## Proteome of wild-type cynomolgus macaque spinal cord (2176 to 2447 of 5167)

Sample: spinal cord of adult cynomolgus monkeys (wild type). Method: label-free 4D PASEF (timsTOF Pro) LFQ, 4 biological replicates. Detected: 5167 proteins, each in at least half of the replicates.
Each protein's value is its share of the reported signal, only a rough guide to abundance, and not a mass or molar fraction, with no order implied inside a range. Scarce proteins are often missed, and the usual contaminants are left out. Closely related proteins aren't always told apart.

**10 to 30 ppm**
Gene	Protein name
A0A2K5TUA0	Ribulose-phosphate 3-epimerase
A0A2K5U0M4	Protein SET
A0A2K5U351	AAA+ ATPase domain-containing protein
A0A2K5UK71	Brain cDNA, clone: QccE-15936, similar to human ADP-ribosylation factor interacting protein 2 (arfaptin2) (ARFIP2)
A0A2K5UVG7	Reticulon
A0A2K5VE49	RAB, member RAS oncogene family like 6
A0A2K5VIF3	Macaca fascicularis brain cDNA clone: QtrA-18777, similar to human nucleolar protein 3 (apoptosis repressor with CARDdomain) (NOL3), mRNA, RefSeq: NM_003946.3
A0A2K5VNM6	Pyruvate kinase
A0A2K5WHL3	Tropomyosin alpha-3 chain
A0A2K5WHL6	Actin-related protein 3B
A0A2K5WIE3	Immunoglobulin-binding protein 1
A0A7N9CGU5	Macaca fascicularis brain cDNA clone: QflA-23935, similar to human HP1-BP74 (HP1-BP74), mRNA, RefSeq: NM_016287.1
A0A7N9D0K8	Macaca fascicularis brain cDNA clone: QbsB-10480, similar to human golgi reassembly stacking protein 2, 55kDa (GORASP2), mRNA, RefSeq: NM_015530.3
A0A8J8YR96	Nudix hydrolase domain-containing protein
ABCB9	ATP binding cassette subfamily B member 9
ABHD12	Lysophosphatidylserine lipase ABHD12
ABLIM2	Actin binding LIM protein family member 2
ACAP2	Arf-GAP with coiled-coil, ANK repeat and PH domain-containing protein
ACBD5	Acyl-CoA-binding domain-containing protein 5
ACSF2	Acyl-CoA synthetase family member 2
ACSS2	propionate--CoA ligase
ACSS3	propionate--CoA ligase
ADAM11	ADAM metallopeptidase domain 11
ADK	Adenosine kinase
ADSL	Adenylosuccinate lyase
AGFG1	ArfGAP with FG repeats 1
AGPS	Alkylglycerone-phosphate synthase
ANKRD29	Ankyrin repeat domain 29
AP3M2	AP-3 complex subunit mu-2
ARFGEF1	ADP ribosylation factor guanine nucleotide exchange factor 1
ARHGDIB	Rho GDP dissociation inhibitor beta
ARIH1	RBR-type E3 ubiquitin transferase
ARMC6	Armadillo repeat containing 6
ARMT1	Damage-control phosphatase ARMT1
ARPP19	Macaca fascicularis brain cDNA clone: QflA-15023, similar to human cyclic AMP phosphoprotein, 19 kD (ARPP-19), mRNA, RefSeq: NM_006628.2
ASAP1	ArfGAP with SH3 domain, ankyrin repeat and PH domain 1
ATP6V1F	V-type proton ATPase subunit F
BCAS1	Brain enriched myelin associated protein 1
BCAS3	BCAS3 microtubule associated cell migration factor
BID	BH3-interacting domain death agonist
BZW1	Basic leucine zipper and W2 domains 1
C18orf32	Chromosome 18 open reading frame 32
C1QC	Complement C1q C chain
CAB39L	Calcium binding protein 39 like
CAV1	Caveolin
CBS	Cystathionine beta-synthase
CBX3	Chromobox 3
CC2D1B	Coiled-coil and C2 domain containing 1B
CCDC47	PAT complex subunit CCDC47
CDK5RAP3	CDK5 regulatory subunit associated protein 3
CHCHD6	Coiled-coil-helix-coiled-coil-helix domain containing 6
CHMP3	Charged multivesicular body protein 3
CLTB	Clathrin light chain
CNBP	CCHC-type zinc finger nucleic acid binding protein
COA6	Cytochrome c oxidase assembly factor 6
COL1A2	Collagen type I alpha 2 chain
CUL4A	Cullin 4A
CYTH2	Cytohesin 2
DAO	D-amino-acid oxidase
DDX5	Probable ATP-dependent RNA helicase DDX5
DIABLO	Direct IAP-binding protein with low pI
DIP2A	Disco interacting protein 2 homolog A
DIRAS2	GTP-binding protein Di-Ras2
DNAJB6	DnaJ homolog subfamily B member 6
DOCK4	Dedicator of cytokinesis 4
DRG2	Developmentally regulated GTP binding protein 2
DUS4L	B-cell receptor-associated protein
ECI1	Enoyl-CoA delta isomerase 1
ECM1	Extracellular matrix protein 1
EDIL3	EGF like repeats and discoidin domains 3
EEF1E1	Eukaryotic translation elongation factor 1 epsilon 1
EEFSEC	Eukaryotic elongation factor, selenocysteine-tRNA specific
EGM_00405	ATP synthase F1 subunit epsilon
EGM_00407	Enoyl reductase (ER) domain-containing protein
EGM_00554	N-acetylaspartylglutamate synthase
EGM_00861	RRM domain-containing protein
EGM_01040	Association with the SNF1 complex (ASC) domain-containing protein
EGM_01087	Thioesterase domain-containing protein
EGM_01090	Protein S100
EGM_01395	60S ribosomal protein L36
EGM_01525	Protein shisa-4
EGM_02471	Synaptosomal-associated protein 29
EGM_02671	Aminotransferase class I/classII domain-containing protein
EGM_02912	Myelodysplasia-myeloid leukemia factor 2
EGM_03833	Malectin domain-containing protein
EGM_03877	GOLD domain-containing protein
EGM_04064	Rap guanine nucleotide exchange factor 4
EGM_04183	Raftlin-2
EGM_04388	E3 ubiquitin-protein ligase
EGM_05092	E3 SUMO-protein ligase RanBP2
EGM_05670	Arf-GAP domain-containing protein
EGM_05699	Tetraspanin
EGM_05743	T-complex protein 11-like protein 1
EGM_06306	NACHT domain-containing protein
EGM_06621	Phytanoyl-CoA dioxygenase domain containing 1
EGM_06643	Large ribosomal subunit protein uL29
EGM_06839	SCP domain-containing protein
EGM_07017	Ran-binding protein 6
EGM_07269	Zinc finger ZZ-type and EF-hand domain-containing protein 1
EGM_07288	Proteasome subunit beta
EGM_07372	Fragile X mental retardation syndrome-related protein 2
EGM_08588	Transmembrane 9 superfamily member
EGM_08716	Elastin microfibril interface-located protein 2
EGM_09361	Chaperone DnaJ C-terminal domain-containing protein
EGM_09845	Ig-like domain-containing protein
EGM_10365	Non-histone chromosomal protein HMG-17
EGM_10492	SLIT-ROBO Rho GTPase-activating protein 3
EGM_11512	40S ribosomal protein S15a
EGM_11534	Acyl-coenzyme A synthetase ACSM5, mitochondrial
EGM_11642	TBC1 domain family member 10B
EGM_11774	Ubiquinone biosynthesis protein
EGM_11934	Protein VAC14 homolog
EGM_12027	Protein FAM158B
EGM_12128	TRAPP II complex TRAPPC10 C-terminal domain-containing protein
EGM_12944	Calponin-homology (CH) domain-containing protein
EGM_14264	RNA helicase
EGM_14648	HCV F-transactivated protein 1
EGM_15149	Protein FAM169A
EGM_15297	TIR domain-containing adapter molecule 2
EGM_15538	Rho guanine nucleotide exchange factor 37
EGM_15772	Non-imprinted in Prader-Willi/Angelman syndrome region protein 1
EGM_15801	Myotubularin-related protein 10
EGM_16575	60S ribosomal protein L21
EGM_17087	peptide-methionine (S)-S-oxide reductase
EGM_17108	EF-hand domain-containing family member A2
EGM_17231	Erlin
EGM_17589	Undulin
EGM_18143	2-aminoethanethiol dioxygenase
EGM_18445	MPN domain-containing protein
EGM_18622	MICOS complex subunit
EGM_18875	Disks large-like protein 3
EGM_18923	Polysaccharide biosynthesis domain-containing protein
EGM_19029	Transcription elongation factor A protein-like 5
EGM_19615	Acidic leucine-rich nuclear phosphoprotein 32 family member
EGM_20917	sarcosine oxidasee (formaldehyde-forming)
EGM_21006	N(6)-L-threonylcarbamoyladenine synthase
EHD2	EH domain containing 2
EIF2AK2	Eukaryotic translation initiation factor 2 alpha kinase 2
EIF3E	Eukaryotic translation initiation factor 3 subunit E
EIF3K	Eukaryotic translation initiation factor 3 subunit K
EIPR1	EARP and GARP complex-interacting protein 1
EMD	Emerin
EML2	EMAP like 2
EXOC8	Exocyst complex component 8
FAM241B	Family with sequence similarity 241 member B
FDXR	NADPH:adrenodoxin oxidoreductase, mitochondrial
FXYD6	FXYD domain-containing ion transport regulator 6
G7P8B0	Guided entry of tail-anchored proteins factor
G7PI87	Serine/threonine-protein phosphatase
G7PIN1	Macaca fascicularis brain cDNA clone: QmoA-10787, similar to human H1 histone family, member X (H1FX), mRNA, RefSeq: NM_006026.2
G7Q348	40S ribosomal protein S24
GAMT	Guanidinoacetate N-methyltransferase
GBP3	Guanylate binding protein 3
GFUS	GDP-L-fucose synthase
GNPDA2	Glucosamine-6-phosphate isomerase
GOLGA5	Golgin subfamily A member 5
HECTD4	HECT domain E3 ubiquitin protein ligase 4
HMCN1	Hemicentin 1
HYI	Putative hydroxypyruvate isomerase
I7G7A9	Macaca fascicularis brain cDNA clone: QflA-22358, similar to human catenin (cadherin-associated protein), alpha 1, 102kDa(CTNNA1), mRNA, RefSeq: NM_001903.1
I7G9Z7	Macaca fascicularis brain cDNA clone: QtrA-18591, similar to human protein tyrosine phosphatase, non-receptor typesubstrate 1 (PTPNS1), mRNA, RefSeq: NM_080792.1
I7GH34	Macaca fascicularis brain cDNA clone: QbsB-11014, similar to human vimentin (VIM), mRNA, RefSeq: NM_003380.1
I7GNX2	diphosphoinositol-polyphosphate diphosphatase
ITGB8	Integrin beta
ITPR1	Inositol 1,4,5-trisphosphate receptor
KATNB1	Katanin p80 WD40 repeat-containing subunit B1
KPNA6	Importin subunit alpha
LNPK	Endoplasmic reticulum junction formation protein lunapark
MAGI2	Membrane associated guanylate kinase, WW and PDZ domain containing 2
MAP1A	Microtubule associated protein 1A
MOCS3	Adenylyltransferase and sulfurtransferase MOCS3
MON2	Protein MON2 homolog
MPDZ	Multiple PDZ domain crumbs cell polarity complex component
MRI1	Methylthioribose-1-phosphate isomerase
MTURN	Maturin
MYG1	MYG1 exonuclease
NBEA	Neurobeachin
ND5	NADH-ubiquinone oxidoreductase chain 5
NDUFAF3	NADH dehydrogenase [ubiquinone] 1 alpha subcomplex assembly factor 3
NDUFB3	NADH dehydrogenase [ubiquinone] 1 beta subcomplex subunit 3
NDUFS5	NADH dehydrogenase [ubiquinone] iron-sulfur protein 5
NEO1	Neogenin 1
NOVA1	RNA-binding protein Nova-1
NQO2	N-ribosyldihydronicotinamide:quinone reductase 2
NRIP2	Nuclear receptor interacting protein 2
NT5DC3	5-nucleotidase domain containing 3
OXSM	3-oxoacyl-[acyl-carrier-protein] synthase, mitochondrial
PBLD	Phenazine biosynthesis like protein domain containing
PDK3	Protein-serine/threonine kinase
PEX12	Peroxisome assembly protein 12
PEX5L	Peroxisomal biogenesis factor 5 like
PFDN1	Prefoldin subunit 1
PFDN5	Prefoldin subunit 5
PGRMC2	Progesterone receptor membrane component 2
PITRM1	Pitrilysin metalloproteinase 1
PKP4	Plakophilin 4
PLD2	Phospholipase
PMPCA	Peptidase, mitochondrial processing subunit alpha
POLR1B	RNA polymerase I subunit B
POR	NADPH--cytochrome P450 reductase
PPFIA4	PTPRF interacting protein alpha 4
PPP1R12A	Protein phosphatase 1 regulatory subunit
PPP1R9B	Protein phosphatase 1 regulatory subunit 9B
PREX1	Phosphatidylinositol-3,4,5-trisphosphate dependent Rac exchange factor 1
PRKAR1B	Protein kinase cAMP-dependent type I regulatory subunit beta
PRKCB	Protein kinase C
PRMT5	Protein arginine N-methyltransferase 5
PRPS2	Ribose-phosphate pyrophosphokinase 2
PSMA2	Proteasome 20S subunit alpha 2
PSMB4	Proteasome subunit beta type-4
PSMD8	26S proteasome non-ATPase regulatory subunit 8
PTGES2	Prostaglandin E synthase 2
PTPRE	Protein tyrosine phosphatase receptor type E
PTPRN	Protein tyrosine phosphatase receptor type N
Q4R3L3	Testis cDNA clone: QtsA-16071, similar to human heterogeneous nuclear ribonucleoprotein L (HNRPL)
RAB11FIP5	RAB11 family interacting protein 5
RAB13	RAB13, member RAS oncogene family
RAB22A	RAB22A, member RAS oncogene family
RAB39B	RAB39B, member RAS oncogene family
RAB4A	Ras-related protein Rab-4
RBBP4	RB binding protein 4, chromatin remodeling factor
RER1	Protein RER1
RIC8A	Chaperone Ric-8A
RILPL1	Rab interacting lysosomal protein like 1
RMND1	Required for meiotic nuclear division 1 homolog
RNPEP	Arginyl aminopeptidase
RPL28	Large ribosomal subunit protein eL28
SCG3	Secretogranin-3
SDHA	Succinate dehydrogenase [ubiquinone] flavoprotein subunit, mitochondrial
SEPTIN10	Septin
SF3B3	Splicing factor 3b subunit 3
SGIP1	SH3-containing GRB2-like protein 3-interacting protein 1
SKIC3	Tetratricopeptide repeat domain 37
SLC1A4	Amino acid transporter
SLC27A4	Long-chain fatty acid transport protein 4
SNRPD1	Small nuclear ribonucleoprotein Sm D1
SQOR	Sulfide quinone oxidoreductase
SRP68	Signal recognition particle subunit SRP68
SRP72	Signal recognition particle subunit SRP72
SRP9	Signal recognition particle 9 kDa protein
SRR	L-serine ammonia-lyase
SRSF3	Macaca fascicularis brain cDNA clone: QflA-18874, similar to human splicing factor, arginine/serine-rich 3 (SFRS3), mRNA, RefSeq: NM_003017.3
STIM1	Stromal interaction molecule 1
STOML2	Stomatin like 2
STRN	Striatin
STX7	Syntaxin 7
STXBP5L	Syntaxin binding protein 5L
SYN3	Synapsin III
TARS3	threonine--tRNA ligase
TBC1D15	TBC1 domain family member 15
TBC1D17	TBC1 domain family member 17
TBC1D9B	TBC1 domain family member 9B
TMEM222	Transmembrane protein 222
TMEM33	Transmembrane protein 33
TNIK	TRAF2 and NCK interacting kinase
TRIM9	Tripartite motif-containing protein 5
TSC1	TSC complex subunit 1
TSPAN7	Tetraspanin
TTC38	Tetratricopeptide repeat domain 38
TTC7B	Tetratricopeptide repeat domain 7B
TXN2	Thioredoxin 2
U2AF2	Splicing factor U2AF subunit
UBE2I	Ubiquitin conjugating enzyme E2 I
UBE4A	Ubiquitin conjugation factor E4
UBL4A	Ubiquitin-like protein 4A
UCHL3	Ubiquitin carboxyl-terminal hydrolase
USP19	Ubiquitin specific peptidase 19
WASHC4	WASH complex subunit 4
WASL	WASP like actin nucleation promoting factor
ZC2HC1A	Zinc finger C2HC-type containing 1A
ZER1	Zyg-11 related cell cycle regulator
ZPR1	ZPR1 zinc finger